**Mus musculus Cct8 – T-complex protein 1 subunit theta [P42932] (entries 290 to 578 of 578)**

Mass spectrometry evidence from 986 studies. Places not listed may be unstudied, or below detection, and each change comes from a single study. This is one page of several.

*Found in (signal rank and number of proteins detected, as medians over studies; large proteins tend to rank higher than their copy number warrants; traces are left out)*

- RIL-175 cells  #330 of 1900 (1 study)
- brain endothelial cells  #420 of 3100 (7 studies, 210 to 920)
- bone marrow stromal cells  #220 of 800 (1 study)
- skeletal muscle  #440 of 3200 (16 studies, middle half 360 to 670)
- synovial fluid  #340 of 2000 (1 study)
- oocytes and preimplantation embryos  #400 of 2600 (1 study)
- glomerular endothelial cells  #490 of 4000 (1 study)
- intestinal crypts  #480 of 3800 (2 studies, 450 to 510)
- kidney abscess (Mus musculus with Staphylococcus aureus)  #360 of 2100 (1 study)
- gonadal white adipocytes  #690 of 7600 (1 study)
- frontal cortex  #510 of 4200 (3 studies, 280 to 510)
- skin  #400 of 2600 (4 studies, 220 to 520)
- colon enterocytes  #310 of 1500 (1 study)
- somatosensory cortex  #120 of 250 (1 study)
- mesangial cells  #470 of 3500 (1 study)
- rod photoreceptors  #260 of 1100 (1 study)
- medial forebrain bundle  #310 of 1500 (1 study)
- splenic red pulp macrophages  #650 of 6400 (1 study)
- colon secretory progenitor cells  #270 of 1100 (1 study)
- kidney (Mus musculus with Mouse kidney parvovirus)  #380 of 2100 (1 study)
- colon tuft cells  #240 of 830 (1 study)
- glomerulus  #540 of 4200 (5 studies, 290 to 780)
- motor cortex  #380 of 2100 (1 study)
- cardiomyocytes  #360 of 1800 (3 studies, 340 to 690)
- tendon  #470 of 3000 (2 studies, 320 to 610)
- large intestine  #740 of 7300 (1 study)
- heart left ventricle  #430 of 2500 (8 studies, middle half 280 to 550)
- heart  #500 of 3400 (37 studies, middle half 420 to 640)
- ventral mesencephalon  #330 of 1500 (1 study)
- tear fluid  #320 of 1300 (2 studies, 280 to 350)
- saliva  #460 of 2700 (1 study)
- thoracic aorta  #580 of 4400 (2 studies, 560 to 600)
- small intestine epithelium  #570 of 4200 (2 studies, 520 to 630)
- brown adipose tissue  #550 of 3800 (12 studies, middle half 410 to 670)
- gonadal adipose tissue  #720 of 6400 (1 study)
- aorta  #480 of 2800 (6 studies, 300 to 840)
- soleus muscle  #540 of 3500 (8 studies, middle half 440 to 770)
- humerus  #140 of 240 (1 study)
- small mesenteric artery  #300 of 1100 (1 study)
- prostate  #520 of 3100 (2 studies, 490 to 540)
- hepatocytes  #590 of 3900 (5 studies, 220 to 1500)
- aortic root  #470 of 2400 (1 study)
- bone marrow-derived macrophages (Mus musculus with Mycobacterium avium)  #450 of 2100 (1 study)
- caudate putamen  #370 of 1500 (1 study)
- cortical GFP-negative cells  #610 of 3900 (2 studies, 530 to 690)
- bronchoalveolar lavage fluid  #430 of 1900 (2 studies, 220 to 630)
- intestine  #780 of 6000 (4 studies, 120 to 1200)
- heart infarct border zone  #540 of 2900 (1 study)
- back skin dermis  #440 of 1900 (1 study)
- triceps brachii muscle  #460 of 2000 (1 study)
- plantaris muscle  #180 of 300 (1 study)
- middle cerebral artery  #340 of 1100 (1 study)
- abscess interface (Mus musculus with Staphylococcus aureus)  #500 of 2200 (1 study)
- ileum (Mus musculus with Schistosoma mansoni)  #350 of 1100 (1 study)
- tibialis anterior muscle  #480 of 2000 (3 studies, 480 to 810)
- lacrimal gland  #420 of 1500 (1 study)
- aortic arch  #500 of 1900 (2 studies, 370 to 630)
- gastrocnemius muscle  #630 of 3100 (6 studies, 460 to 960)
- Purkinje cells  #590 of 2600 (1 study)
- kidney tubules  #920 of 6100 (2 studies, 750 to 1100)
- J774A.1 cells (Mus musculus with Mycobacterium smegmatis)  #230 of 390 (1 study)
- lung endothelial cells  #360 of 900 (1 study)
- blood plasma  #490 of 1700 (2 studies, 330 to 650)
- skeletal muscle fibers  #510 of 1700 (2 studies, 350 to 670)
- periodontal ligament  #280 of 500 (1 study)
- quadriceps muscle  #740 of 3100 (3 studies, 280 to 910)
- trachea  #480 of 1300 (1 study)
- superior mesenteric artery  #660 of 2400 (1 study)
- ear dermis  #620 of 2000 (1 study)
- primary hepatocytes  #1000 of 4900 (2 studies, 350 to 1700)
- kidney cortex  #650 of 1700 (2 studies, 600 to 690)
- skeletal muscle endothelial cells  #460 of 810 (1 study)
- liver-recruited macrophages  #1200 of 4600 (1 study)
- intestinal smooth muscle  #580 of 960 (1 study)
- cerebral microvessels  #920 of 2300 (1 study)
- ascites  #810 of 1500 (2 studies, 640 to 990)
- intestinal villus  #690 of 1000 (1 study)
- intestinal crypt (Paneth cell-enriched)  #680 of 1000 (1 study)
- cerebrospinal fluid  #1200 of 2500 (2 studies, 830 to 1500)
- hippocampal graft (Homo sapiens with Mus musculus)  #2300 of 7600 (1 study)
- mammary xenograft tumor (Homo sapiens with Mus musculus)  #3300 of 8100 (1 study)

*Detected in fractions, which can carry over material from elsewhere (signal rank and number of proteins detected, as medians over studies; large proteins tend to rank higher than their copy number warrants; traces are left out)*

- embryonic stem cells, cytosol  #27 of 3300 (1 study)
- J774 macrophages, light membranes  #31 of 3100 (1 study)
- neocortex, 80S ribosomes  #32 of 2200 (1 study)
- MH-S cells, extracellular vesicles  #53 of 4300 (1 study)
- C2C12 cells, cytoplasm  #69 of 6900 (1 study)
- testis, 80S ribosomes  #34 of 1400 (1 study)
- mesothelial cells, cytosol  #62 of 4200 (1 study)
- primary myoblasts, cytoplasm  #60 of 3800 (1 study)
- SCLC cells, extracellular vesicles  #47 of 2300 (1 study)
- E0771 LM2 cells, plasma membrane  #59 of 3300 (1 study)
- embryonic stem cells, ribosome pellet  #29 of 730 (1 study)
- small intestinal epithelial cells, cytosol  #76 of 4900 (1 study)
- embryonic fibroblasts, membranes  #79 of 3700 (1 study)
- stem cells, chromatin  #85 of 4300 (1 study)
- RAW264.7 osteoclast-like cells, extracellular vesicles  #39 of 610 (1 study)
- MIN6 cells, extracellular vesicles  #54 of 1100 (1 study)
- frontal cortex, synaptosomes  #94 of 3000 (1 study)
- bone marrow c-Kit+ cells, culture medium  #63 of 1000 (1 study)
- retina outer nuclear layer, outer nuclear layer  #120 of 3200 (1 study)
- retina photoreceptor segments, photoreceptor segments  #120 of 3000 (1 study)
- dermal microvascular endothelial cells, extracellular vesicles  #120 of 3300 (1 study)
- cytotoxic T cells, extracellular vesicles  #70 of 1100 (2 studies, 60 to 81)
- epiblast stem cells, chromatin  #140 of 4000 (1 study)
- brain endothelial cells, extracellular vesicles  #160 of 4900 (1 study)
- lens, membranes  #42 of 330 (1 study)
- cortical neurons, membranes  #100 of 1900 (1 study)
- embryonic fibroblasts, chromatin gradient fraction 5  #58 of 570 (1 study)
- MC3T3-E1 cells, matrix vesicles  #100 of 1600 (1 study)
- neocortex, polysomes  #110 of 2000 (1 study)
- liver, post-nuclear supernatant  #160 of 3800 (1 study)
- embryonic stem cells, nucleus  #160 of 4200 (3 studies, 120 to 770)
- 4T1 cells, extracellular vesicles  #85 of 1100 (1 study)
- Neuro-2a cells, soluble fraction  #91 of 1300 (1 study)
- cytotoxic T cells, culture medium  #84 of 1000 (1 study)
- splenic dendritic cells, intracellular compartment  #100 of 1500 (1 study)
- astrocytes, culture medium  #160 of 3400 (1 study)
- pancreas, soluble fraction  #170 of 4000 (1 study)
- cortical neuron soma, soma  #210 of 5800 (1 study)
- brain endothelial cells, culture medium  #130 of 2000 (1 study)
- bone marrow, cytoplasm  #240 of 7300 (1 study)
- cerebral cortex, synaptic fraction  #120 of 1700 (1 study)
- embryonic fibroblasts, cytoplasm  #130 of 2000 (1 study)
- embryonic stem cells, ribosome-associated proteins  #81 of 730 (1 study)
- heart left ventricle, soluble fraction  #190 of 3800 (1 study)
- small intestinal epithelial cells, membranes  #260 of 6400 (1 study)
- bronchoalveolar lavage fluid, extracellular vesicles  #59 of 330 (1 study)
- gastrocnemius muscle, soluble fraction  #230 of 4300 (1 study)
- RAW264.7 cells, culture medium  #93 of 680 (1 study)
- mesothelial cells, membranes  #280 of 6000 (1 study)
- retina, membranes  #190 of 2600 (2 studies, 100 to 280)
- embryonic fibroblasts, chromatin gradient fraction 4  #160 of 1900 (1 study)
- liver, extracellular vesicles  #140 of 1400 (1 study)
- cortical cultures, culture medium (Mus musculus with Human alphaherpesvirus 1)  #200 of 2600 (1 study)
- hepatic stellate cells, membranes  #240 of 3900 (1 study)
- T-cell blasts, T-cell immunological synaptosomes  #220 of 3300 (1 study)
- C2C12 myotubes, culture medium  #140 of 1200 (1 study)
- bone marrow neutrophils, neutrophil extracellular traps (Mus musculus with SFTS virus)  #270 of 4200 (1 study)
- intestinal organoids, mitochondria  #220 of 2700 (1 study)
- iKras PDAC cells, OOPS organic phase  #220 of 2600 (1 study)
- hippocampus, cytosol  #370 of 7800 (1 study)
- thymus, ribosomes  #65 of 230 (1 study)
- cancer-associated fibroblasts, culture medium  #250 of 3400 (1 study)
- macrophages, ribosomes  #160 of 1400 (1 study)
- cerebral cortex, cytosol  #390 of 8200 (1 study)
- cortical cultures, culture medium  #220 of 2500 (1 study)
- embryonic stem cells, nuclear extract  #260 of 3200 (2 studies, 94 to 420)
- cortical neuron neurites, neurites  #310 of 4500 (1 study)
- bone marrow neutrophils, neutrophil extracellular traps  #310 of 4600 (1 study)
- hepatic stellate cells, cytosol  #260 of 3100 (1 study)
- embryonic fibroblasts, chromatin gradient fraction 2  #200 of 1900 (1 study)
- spinal cord, insoluble fraction  #290 of 3800 (1 study)
- liver, cytoplasm  #400 of 6600 (1 study)
- early differentiated embryonic stem cells, chromatin  #320 of 4200 (1 study)
- heart, membranes  #340 of 4900 (1 study)
- bone marrow-derived macrophages, culture medium  #170 of 1200 (1 study)
- embryonic stem cells, acid-extracted histones  #130 of 720 (2 studies, 49 to 220)
- Melan-a cells, culture medium  #150 of 850 (1 study)
- pancreatic cancer cells, culture medium  #280 of 2800 (1 study)
- cerebral cortex, synaptosomes  #420 of 6400 (2 studies, 310 to 540)
- RAW264.7 cells, phagosomes  #280 of 2800 (1 study)
- brain microvessels, microvascular fragments  #510 of 9100 (1 study)
- Tm1 cells, culture medium  #160 of 940 (1 study)
- embryonic fibroblasts, culture medium  #260 of 2300 (2 studies, 190 to 330)
- T-cell blasts, exosomes  #310 of 3100 (1 study)
- heart, decellularized extracellular matrix  #280 of 2600 (1 study)
- cortical neurons, axons  #190 of 1100 (1 study)
- 9091 pancreatic cancer cells, culture medium  #300 of 2700 (1 study)
- skeletal muscle, cytosol  #220 of 1500 (1 study)
- T cells, extracellular vesicles  #140 of 620 (1 study)
- embryonic tissues, ribosomes  #140 of 570 (1 study)
- brown adipose tissue, mitochondria  #390 of 4300 (1 study)
- 8661 pancreatic cancer cells, culture medium  #310 of 2600 (1 study)
- cerebral cortex, synaptoneurosomes  #450 of 5500 (2 studies, 440 to 460)
- hepatocytes, culture medium  #220 of 1400 (1 study)
- small intestine, extracellular vesicles  #180 of 900 (1 study)
- brain, extracellular vesicles  #280 of 2100 (3 studies, 58 to 580)
- hippocampus, P2 membrane fraction  #340 of 2900 (1 study)
- brain, synaptosomes  #270 of 1800 (1 study)
- GT1-7 cells, light organelle pellet  #380 of 3500 (1 study)
- GT1-7 cells, mitochondria  #380 of 3400 (1 study)
- liver, extracellular matrix  #350 of 2800 (1 study)
- pluripotent stem cells, chromatin  #500 of 5600 (1 study)
- 3T3-J2 fibroblasts, culture medium  #220 of 1100 (1 study)
- hippocampus, synaptosomes  #420 of 3900 (6 studies, 250 to 780)
- brain, synaptoneurosomes  #450 of 4300 (1 study)
- C2C12 cells, nucleus  #540 of 5800 (1 study)
- bone marrow, membranes  #660 of 8500 (1 study)
- striatum synaptosomes, synaptosomes  #360 of 2500 (1 study)
- liver, membranes  #430 of 3500 (1 study)
- embryonic stem cells, mitotic chromosomes  #410 of 3100 (1 study)
- B16-F10 cells, extracellular vesicles  #280 of 1400 (2 studies, 250 to 310)
- skeletal muscle, soluble fraction  #410 of 3100 (1 study)
- embryonic stem cells, cell surface  #240 of 1000 (1 study)
- hippocampus, soluble fraction  #290 of 1500 (1 study)
- TKE2 cells, extracellular vesicles  #260 of 1200 (1 study)
- MC38 cells, culture medium  #320 of 1800 (1 study)
- Engelbreth-Holm-Swarm sarcoma, extracellular matrix  #310 of 1600 (1 study)
- pachytene/diplotene/diakinesis spermatocytes, chromatin  #360 of 2000 (1 study)
- synaptosomes  #430 of 3000 (1 study)
- brain, membranes  #480 of 3700 (4 studies, 220 to 680)
- striatum, synaptosomes  #700 of 7800 (1 study)
- bone marrow-derived macrophages, extracellular vesicles  #230 of 830 (1 study)
- inferior colliculus, synaptosome-enriched P2 fraction  #550 of 4700 (1 study)
- hippocampus, FACS-sorted mossy fiber synaptosomes  #410 of 2400 (1 study)
- Renca cells, extracellular vesicles  #240 of 840 (1 study)
- brain, synaptic vesicles  #460 of 3100 (1 study)
- MIN6 cells, culture medium  #280 of 1100 (1 study)
- cultured cancer cell lines, extracellular vesicles  #310 of 1400 (1 study)
- fibroblasts, culture medium  #370 of 1900 (2 studies, 320 to 420)
- kidney, extracted fraction  #420 of 2300 (1 study)
- embryonic fibroblasts, chromatin gradient fraction 3  #280 of 990 (1 study)
- embryonic stem cells, chromatin  #570 of 3900 (4 studies, 210 to 860)
- reprogrammed hepatocytes, culture medium  #390 of 1700 (1 study)
- gonadal white adipocytes, culture medium  #790 of 6900 (1 study)
- cerebellar neurons, axons  #320 of 1100 (1 study)
- lung, nuclear extract  #830 of 7400 (1 study)
- splenic dendritic cells, plasma membrane  #360 of 1400 (1 study)
- pancreas, extracellular matrix-enriched fraction  #350 of 1200 (1 study)
- placenta, extracellular vesicles  #360 of 1200 (1 study)
- brain, mitochondria  #540 of 2700 (2 studies, 490 to 600)
- B16-F1 cells, extracellular vesicles  #400 of 1500 (1 study)
- B16-F1R2 cells, extracellular vesicles  #410 of 1500 (1 study)
- brain and spinal cord, myelin  #710 of 4400 (1 study)
- cerebellum, synaptic membranes  #590 of 3000 (1 study)
- brown adipocytes, mitochondria  #620 of 3200 (1 study)
- lung, soluble fraction  #480 of 1900 (1 study)
- leptotene/zygotene spermatocytes, chromatin  #450 of 1700 (1 study)
- liver, nuclear extract  #900 of 6500 (1 study)
- lung, insoluble fraction  #500 of 2000 (1 study)
- induced regulatory T cells, cell surface  #550 of 2400 (1 study)
- striatum, synaptic membranes  #630 of 2700 (2 studies, 540 to 720)
- primary hepatocytes, insoluble fraction  #580 of 2200 (1 study)
- hippocampus, synaptic membranes  #690 of 2900 (1 study)
- iKras PDAC cells, RNA-bound proteins (OOPS interface)  #600 of 2200 (1 study)
- primary hepatocytes, culture medium  #730 of 2900 (1 study)
- liver, mitochondria  #760 of 2700 (1 study)
- prefrontal cortex, synaptic membranes  #820 of 3100 (1 study)
- brain, nucleus  #840 of 3100 (1 study)
- lung, extracellular vesicles  #780 of 2600 (1 study)
- kidney, nuclear extract  #1500 of 7200 (1 study)

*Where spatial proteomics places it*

- cytosol  RAW264.7 cells

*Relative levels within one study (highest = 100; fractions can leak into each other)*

- thymus 100, spleen 64, kidney 14, lung 11
- BV-2 cells 100, cultured microglia 63, microglia 39
- bone marrow 100, brain 90, spleen 80, lung 71, down to skeletal muscle 29
- cone photoreceptors 100, rod photoreceptors 84, retina 43
- fractions of 4T1 cells: 2800 g pellet 100, large extracellular vesicles 64, small extracellular vesicles 57, blebbisomes 29, down to motile vesicles 4

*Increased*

- primary B cells from mouse lymph nodes, activated in culture | LPS + IL-4 stimulation vs naive | 1.7× (n=3)
- primary B cells from mouse lymph nodes | activated vs naive | 2.3× (n=3)
- CD19+ B cells sorted from lymph nodes of adult C57BL/6 mice | LPS and IL-4 (24 h) vs naive | 2× (n=3)
- B cells purified from lymph nodes of adult C57BL/6 mice | anti-CD40 + IL-4 (40 h) vs naive | 1.7× (n=3)
- B cells purified from lymph nodes of adult C57BL/6 mice | anti-IgM (40 h) vs naive | 2.3× (n=3)
- B cells purified from lymph nodes of adult C57BL/6 mice | anti-IgM + anti-CD40 (40 h) vs naive | 2.5× (n=3)
- B cells purified from lymph nodes of adult C57BL/6 mice | anti-IgM + anti-CD40 + IL-4 (40 h) vs naive | 2.5× (n=3)
- B cells purified from lymph nodes of adult C57BL/6 mice | anti-IgM + IL-4 (40 h) vs naive | 2.1× (n=3)
- naive CD4 T cells sorted from lymph nodes of mice | 24 h anti-CD3/CD28 activation vs resting, wild type | 2× (n=3)
- isolated colonic epithelial cells of mice | Citrobacter rodentium infection (14 days) vs uninfected, in epithelial Dhps-deleted mice | 1.6× (n=3)
- mouse embryonic fibroblasts and early iPSC colonies during reprogramming with Yamanaka factors | day 3 vs day 0 of reprogramming, wild-type | 1.8× (n=3)
- mouse embryonic fibroblasts and early iPSC colonies during reprogramming with Yamanaka factors | day 3 vs day 0 of reprogramming, CYLD-deficient | 1.7× (n=3)
- hearts of 26-day-old Bud23 fl/fl mice | Bud23 knockout (Mck-Cre) vs Cre-negative littermate control | 1.7× (n=3)
- heart tissue of mice | heterozygous Chchd10 mutant knock-in vs wild type | 1.4× (n=4)
- extracellular vesicles from J774 mouse macrophage cultures | Coxiella burnetii infection vs uninfected | 1.7×
- liver of LAP-tTA/tetO-MYC mice | MYC-driven hepatocellular carcinoma (MYC on) vs normal liver (MYC off) | 2.1× (n=9)
- naive CD4+ T cells purified from spleens of mice | 24 h activation with anti-CD3/CD28 vs resting, young mice | 1.8× (n=3)

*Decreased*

- brain of mice | aged vs postnatal day 25 | 2× (n=3)
- brain of C57BL/6J mice | 4 weeks vs 1 week of age | 1.8× (n=9)
- naive CD4 T cells sorted from lymph nodes of mice | Cct8 knockout vs wild type, resting | 4.8× (n=3)
- naive CD4 T cells sorted from lymph nodes of mice | Cct8 knockout vs wild type, activated 24 h | 7× (n=3)
- ribosome-associated proteins enriched by RAPIDASH from mouse E14 embryonic stem cells vs ribosome-containing sucrose cushion pellet from mouse E14 embryonic stem cells | RAPIDASH eluate vs sucrose cushion pellet | 1.5× (n=3)
- neutrophils differentiated from mouse Hoxb8 cells for 4 days vs mouse Hoxb8 cell-derived progenitors, before differentiation | day 4 neutrophils vs day 0 progenitors, control cells | 2× (n=3)
- matrix vesicles isolated from extracellular matrix of MC3T3-E1 mouse osteoblast cultures | day 21 vs day 7 of osteogenic differentiation | 2× (n=3)
- testes of adult mice | Mov10l1 conditional knockout vs littermate control | 1.5× (n=5)
- testis of six-week-old male C57 mice | NHWD870 (4 mg/kg, 3 weeks) vs untreated | 1.3× (n=3)

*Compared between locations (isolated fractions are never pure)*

- extracellular vesicles from mouse 4T1 breast cancer cells | MoVes vs small EVs | 14× lower (n=3)
- extracellular vesicles from mouse 4T1 breast cancer cells | MoVes vs large EVs | 21× lower (n=3)
- Mus musculus | brain capillary fraction vs whole brain lysate | 1.8× lower (n=4)
- Mus musculus | kidney vs brain | 1.5× lower (n=2)
- Mus musculus nuclear extract | kidney vs liver, ZT4 | 2.1× lower (n=3)
- Mus musculus | abscess vs cortex, 4 days post infection | 2.7× higher (n=3)
- Mus musculus liver | pericentric heterochromatin vs whole nuclei, liver | quantified only in liver nuclei (n=3)
- mouse neural stem cells | nucleus vs whole cell input | 2× higher (n=4)
- mouse neural stem cells | nucleus vs cytosol | 1.7× higher (n=4)
- Mus musculus | epithelial cell-enriched fraction vs whole jejunum tissue | 1.6× lower (n=9)
- Mus musculus T-cell blasts | TIS vs parental cell lysate | 1.6× lower (n=3)

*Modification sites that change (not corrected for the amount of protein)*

- S269 phosphorylation (P42932): ULK1/ULK2 double knockout mouse embryonic fibroblasts | human ULK1 re-expression vs vector control, both starved in HBSS | 6.9× higher (n=5)
- S537 phosphorylation (P42932): mouse 3T3-L1 adipocytes differentiated in culture | chronic insulin vs untreated, both insulin-stimulated | 2.3× lower (n=4)
- S537 phosphorylation (P42932): mouse 3T3-L1 adipocytes differentiated in culture | TNF vs untreated, both unstimulated | 1.7× lower (n=4)
- S537 phosphorylation (P42932): mouse Ba/F3 pro-B cells expressing JAK2 | JAK2 V617F vs wild-type JAK2, both untreated | 2.5× lower (n=4)
- S537 phosphorylation (P42932): hippocampus of adult male C57BL/6N mice | pilocarpine-induced status epilepticus vs mock treatment, both 24 h after, diazepam given to both | 1.3× higher (n=4)